Title: Mannose

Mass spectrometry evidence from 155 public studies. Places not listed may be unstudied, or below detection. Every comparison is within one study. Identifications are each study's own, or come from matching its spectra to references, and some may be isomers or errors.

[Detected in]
• blood plasma (Homo sapiens) | 21 studies
• blood serum (Mus musculus) | 14 studies
• liver (Mus musculus) | 11 studies
• blood serum (Homo sapiens) | 8 studies
• blood plasma (Mus musculus) | 8 studies
• urine (Homo sapiens) | 5 studies
• heart (Mus musculus) | 5 studies
• feces (Homo sapiens) | 4 studies
• kidney (Mus musculus) | 4 studies
• cerebrospinal fluid (Homo sapiens) | 3 studies
• lung (Mus musculus) | 3 studies
• skeletal muscle (Bos taurus) | 2 studies
• cultured cells (Escherichia coli) | 2 studies
• PC-3 cells (Homo sapiens) | 2 studies
• K562 cells (Homo sapiens) | 2 studies
• liver (Homo sapiens) | 2 studies
• MDA-MB-231 cells (Homo sapiens) | 2 studies
• embryo (Hordeum vulgare) | 2 studies
• feces (Mus musculus) | 2 studies
• bone marrow-derived macrophages (Mus musculus) | 2 studies
• skeletal muscle (Mus musculus) | 2 studies
• hippocampus (Mus musculus) | 2 studies
• cecal contents (Mus musculus) | 2 studies
• hippocampus (Rattus norvegicus) | 2 studies
• right ventricle (Rattus norvegicus) | 2 studies
• cultured cells (Acinetobacter johnsonii) | 1 study
• cultured cells (Acinetobacter radioresistens) | 1 study
• seedling (Arabidopsis thaliana) | 1 study
• shoot (Arabidopsis thaliana) | 1 study
• cultured cells (Beauveria bassiana) | 1 study
• blood serum (Bos indicus) | 1 study
• blood plasma (Bos taurus) | 1 study
• uterine fluid (Bos taurus) | 1 study
• hypocotyl explant (Brassica napus) | 1 study
• leaf (Brassica nigra) | 1 study
• cultured cells (Breviolum minutum) | 1 study
• cultured cells (Candida albicans) | 1 study
• duodenum (Canis lupus familiaris) | 1 study
• ileum (Canis lupus familiaris) | 1 study
• colon (Canis lupus familiaris) | 1 study
• rectum (Canis lupus familiaris) | 1 study
• MDCK cells (Canis lupus familiaris) | 1 study
• milk (Capra hircus) | 1 study
• embryo (Danio rerio) | 1 study
• whole body (Drosophila melanogaster) | 1 study
• head (Drosophila melanogaster) | 1 study
• larva (Duponchelia fovealis) | 1 study
• feces (Felis catus) | 1 study
• cultured cells (Haemophilus influenzae) | 1 study
• scalp (Homo sapiens) | 1 study
• glioblastoma stem cells (Homo sapiens) | 1 study
• prostate (Homo sapiens) | 1 study
• breast milk (Homo sapiens) | 1 study
• blood serum (Homo sapiens with Plasmodium falciparum) | 1 study
• feces (Homo sapiens with microbial community) | 1 study
• jejunum lumen (Homo sapiens) | 1 study
• hPSC-derived Schwann cells (Homo sapiens) | 1 study
• fallopian tube epithelial cells (Homo sapiens) | 1 study
• ovarian cancer cells (Homo sapiens) | 1 study
• cerebellum (Homo sapiens) | 1 study
• inferior temporal gyrus (Homo sapiens) | 1 study
• red blood cells (Homo sapiens) | 1 study
• CAL-120 cells (Homo sapiens) | 1 study
• HCC1806 cells (Homo sapiens) | 1 study
• Hs 578T cells (Homo sapiens) | 1 study
• MCF7 cells (Homo sapiens) | 1 study
• MDA-MB-468 cells (Homo sapiens) | 1 study
• SUM159PT cells (Homo sapiens) | 1 study
• BT-474 cells (Homo sapiens) | 1 study
• iPSC-derived microglia (Homo sapiens) | 1 study
• SEM cells (Homo sapiens) | 1 study
• leaf (Lactuca sativa) | 1 study
• seed (Lens culinaris) | 1 study
• juvenile (Metacarcinus magister) | 1 study
• blood plasma (Mirounga angustirostris) | 1 study
• hindbrain (Mus musculus) | 1 study
• quadriceps muscle (Mus musculus) | 1 study
• blood serum (Mus musculus with Pseudomonas aeruginosa) | 1 study
• blood (Mus musculus) | 1 study
• kidney cortex (Mus musculus) | 1 study
• cecal contents (Mus musculus with Clostridium sporogenes) | 1 study
• feces (Mus musculus with Clostridium sporogenes) | 1 study
• urine (Mus musculus) | 1 study
• cecal contents (Mus musculus with Bacteroides thetaiotaomicron with Clostridium sporogenes with Escherichia coli) | 1 study
• cecal contents (Mus musculus with Bacteroides thetaiotaomicron with Clostridium sporogenes with Escherichia coli with Clostridioides difficile) | 1 study
• blood plasma (Mus musculus with Plasmodium chabaudi) | 1 study
• hypothalamus (Mus musculus) | 1 study
• medulla (Mus musculus) | 1 study
• midbrain (Mus musculus) | 1 study
• olfactory bulb (Mus musculus) | 1 study
• pons (Mus musculus) | 1 study
• thalamus (Mus musculus) | 1 study
• basal ganglia (Mus musculus) | 1 study
• cecum (Mus musculus) | 1 study
• heart ventricle (Mus musculus) | 1 study
• subcutaneous adipose tissue (Mus musculus) | 1 study
• cecal contents (Mus musculus with Eggerthella lenta) | 1 study
• large intestine contents (Mus musculus) | 1 study
• large intestine contents (Mus musculus with Eggerthella lenta) | 1 study
• small intestine contents (Mus musculus) | 1 study
• small intestine contents (Mus musculus with Eggerthella lenta) | 1 study
• cortex (Mus musculus) | 1 study
• dorsal vagal complex (Mus musculus) | 1 study
• cultured kidney cells (Mus musculus) | 1 study
• colon contents (Mus musculus) | 1 study
• colon mucosa (Mus musculus) | 1 study
• bronchoalveolar lavage fluid (Mus musculus) | 1 study
• caryopsis (Oryza sativa) | 1 study
• rumen fluid (Ovis aries) | 1 study
• leaf (Panicum maximum) | 1 study
• duodenum (Rattus norvegicus) | 1 study
• ileum (Rattus norvegicus) | 1 study
• esophageal epithelium (Rattus norvegicus) | 1 study
• blood plasma (Rattus norvegicus) | 1 study
• cultured cells (Saccharomyces cerevisiae) | 1 study
• cultured cells (Salmonella enterica) | 1 study
• ovary (Solanum lycopersicum) | 1 study
• cultured cells (Streptococcus mutans) | 1 study
• cultured cells (Symbiodinium microadriaticum) | 1 study
• root (Thesium chinense) | 1 study
• haustorium (Thesium chinense) | 1 study
• seed (Vigna unguiculata) | 1 study
• leaf (Zea mays) | 1 study
• feces (microbial community with Homo sapiens) | 1 study
• cultured cells (microbial community) | 1 study

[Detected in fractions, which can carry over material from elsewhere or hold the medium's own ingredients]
• cultured cells, culture medium (Eggerthella lenta) | 1 study
• cultured cells, culture medium (Escherichia coli) | 1 study
• culture medium (Mus musculus) | 1 study
• reactor water, culture medium (microbial community) | 1 study

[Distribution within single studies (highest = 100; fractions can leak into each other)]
• Mus musculus: hippocampus 100, hypothalamus 73, midbrain 62, pons 54, down to cerebral cortex 14

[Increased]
• obesity without neuropathy vs lean controls [blood plasma of obese adults vs blood plasma of lean adults without neuropathy]: 1.7x (n=43)
• obese with neuropathy vs lean controls [blood plasma of obese adults vs blood plasma of lean adults without neuropathy]: 1.7x (n=43)
• low-dose glucagon infusion 71 h vs before infusion [blood plasma of healthy adults with overweight or obesity]: 1.7x (n=11)
• high-dose glucagon infusion 71 h vs before infusion [blood plasma of healthy adults with overweight or obesity]: 1.8x (n=10)
• low-dose glucagon vs placebo, both at 71 h of infusion [blood plasma of healthy adults with overweight or obesity]: 1.7x (n=10)
• high-dose glucagon vs placebo, both at 71 h of infusion [blood plasma of healthy adults with overweight or obesity]: 2.1x (n=10)
• type 2 diabetes vs healthy control [fasting blood plasma of adult humans]: 1.6x (n=30)
• cows with metritis vs cows without metritis, at metritis diagnosis [blood plasma of Holstein dairy cows]: 1.6x (n=52)
• trauma patients vs healthy volunteers [serum from adult volunteers vs serum from healthy adult volunteers]: 5.1x (n=6)
• 4 days after weaning vs at weaning, in calm female calves [serum of Brahman calves]: 1.5x (n=5)
• 4 days after weaning vs at weaning, in calm male calves [serum of Brahman calves]: 1.8x (n=5)
• 16 h fast vs fed, wild type [serum of 15-month-old male mice]: 3.1x (n=6)
• 4 h fast vs fed, wild type [serum of 15-month-old male mice]: 2.1x (n=6)
• 16 h fast vs fed, SIRT1 overexpression [serum of 15-month-old male mice]: 3.7x (n=7)
• 4 h fast vs fed, SIRT1 overexpression [serum of 15-month-old male mice]: 3x (n=7); this study has 2 more such comparisons
• offspring high-fat diet vs control diet, mothers on control diet [serum of adult male C57BL/6J mice]: 2.1x (n=7)
• type 2 diabetes mellitus vs healthy control [serum of adults]: 1.9x (n=100)
• bleomycin (1 week) vs saline [bronchoalveolar lavage fluid of adult male C57BL/6 mice]: 1.8x (n=6)
• 40 uM Fasnall plus 5 mM dimethylmalonate vs 40 uM Fasnall alone [human BT-474 breast cancer cells (intracellular metabolites)]: 2.2x (n=3)
• rapamycin vs DMSO, gem1 knockout [Saccharomyces cerevisiae cells grown in YPAD medium]: 2.7x (n=4)
• 0.1% Kleenol 30 vs untreated [cell-free culture broth of Acinetobacter johnsonii 2P08AA grown in 0.2x M9 medium with 25 µM Fe and ethanol]: 65x (n=3)
• 0.1% Kleenol 30 vs untreated [cell-free culture broth of Acinetobacter radioresistens 50v1 grown in 0.2x M9 medium with 25 µM Fe and ethanol]: 17x (n=3)
• week 4 vs week 1 after diagnosis [stool of people with primary Clostridioides difficile infection]: 2.6x (n=36)
• transverse aortic constriction vs sham surgery, both on vehicle [heart tissue of mice]: 3.4x (n=4)
• 1000 nM methotrexate (24 h) vs vehicle [human K562 cells]: 4.7x (n=10)
• 100 nM vs 2000 nM folic acid for 6 days, both with vehicle [human K562 cells]: 2.2x (n=4)
• GF109203X (5 µM, 6 days) vs vehicle, both in 2000 nM folic acid [human K562 cells]: 1.6x (n=4)
• elevated CO2 (600 ppm) vs ambient CO2, 30 days [leaves of field-grown Panicum maximum plants]: 6.8x (n=4)
• SC144 vs vehicle, both in monocrotaline rats [right ventricular free wall of adult male rats]: 1.6x (n=10)
• germinated 24 h (30 °C, 6 h light, 110% water) vs soaked 5 h [seeds of cowpea (Vigna unguiculata)]: 2.7x (n=3)
• 35 °C vs 25 °C germination, both dark and 80% water [seeds of cowpea (Vigna unguiculata)]: 2.3x (n=3)
• 35 °C vs 25 °C germination, both 12 h light and 140% water [seeds of cowpea (Vigna unguiculata)]: 1.6x (n=3)
• late (24 h) vs early (12 h) imbibition at 25°C [seeds of Lens culinaris cv. Anicia]: 6.2x (n=3)
• late (24 h) vs early (8 h) imbibition at 30°C [seeds of Lens culinaris cv. Anicia]: 3.8x (n=3)
• nitrogen deficiency vs nitrogen sufficient, both well watered [shoots of Arabidopsis thaliana accession Col-0]: 2.1x (n=6)
• combined drought and nitrogen deficiency vs well watered nitrogen sufficient [shoots of Arabidopsis thaliana accession Col-0]: 1.8x (n=8)
• nitrogen deficiency vs nitrogen sufficient, both well watered [shoots of Arabidopsis thaliana accession Bur-0]: 2x (n=7)
• combined drought and nitrogen deficiency vs well watered nitrogen sufficient [shoots of Arabidopsis thaliana accession Bur-0]: 1.7x (n=7)
• nitrogen deficiency vs nitrogen sufficient, both well watered [shoots of Arabidopsis thaliana accession Cvi-0]: 1.5x (n=7)
• ginsenosides (0.25 mg/mL, 12 h) vs untreated [cultured human tumor cells]: 1.7x (n=6)
• borate preservative vs no preservative [mid-stream spot urine from adult volunteers]: 2.3x (n=13)

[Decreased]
• 120 min vs 0 min of insulin infusion, late fasting [blood plasma of fasting northern elephant seals]: 1.8x (n=5)
• 8% hypoxia for 2 days vs normoxia [serum of mice]: 1.7x (n=8)
• 24 h fasted vs fed, both saline-treated [serum of adult male mice]: 11x (n=4)
• restraint stress (collected 45 min later) vs naive [caecal contents of adult male conventional C57BL/6J mice]: 1.5x (n=7)
• amoxicillin vs vehicle [luminal contents of the cecum of C57BL/6 mice]: 3.2x (n=6)
• ME/CFS vs no neurological disease [cerebrospinal fluid of human adults]: 1.7x (n=19)
• Ift88 knockout vs Ift88 rescue [mouse Ift88-null kidney cells]: 2.5x (n=6)
• colorectal adenoma vs healthy controls [human feces]: 1.9x (n=30)
• drought for 12 days vs well-watered, wild type [rosette leaves of 3-week-old Arabidopsis thaliana Col-0 (DR5 line) plants]: 75x (n=5)
• drought for 14 days vs well-watered, wild type [rosette leaves of 3-week-old Arabidopsis thaliana Col-0 (DR5 line) plants]: 26x (n=5)
• drought for 12 days vs well-watered, hda6 mutant [rosette leaves of 3-week-old Arabidopsis thaliana Col-0 (DR5 line) plants]: 11x (n=5)
• drought for 14 days vs well-watered, hda6 mutant [rosette leaves of 3-week-old Arabidopsis thaliana Col-0 (DR5 line) plants]: 9.7x (n=4)
• methyl jasmonate vs mock-sprayed control [leaves of 4-week-old Brassica nigra plants]: 1.6x (n=10)
• 24 h fasted vs fed, both saline-treated [liver of adult male C57BL/6J mice]: 2.9x (n=4)
• 24 h vs 2 min after shift from high CO2 to ambient air, cytGLYK line [shoots of 2-week-old Arabidopsis thaliana Col plants grown under high CO2]: 2.7x (n=3)
• rewatering for 15 days after drought vs well-watered control [shoots of six-month-old potted Haloxylon salicornicum seedlings]: 5.6x (n=4)

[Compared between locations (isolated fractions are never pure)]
• liver vs kidney [Mus musculus]: 29x lower (n=3)
• olfactory bulb vs cerebral cortex [brain regions of 92-week-old wild-type C57BL/6N mice]: 2.2x higher (n=15)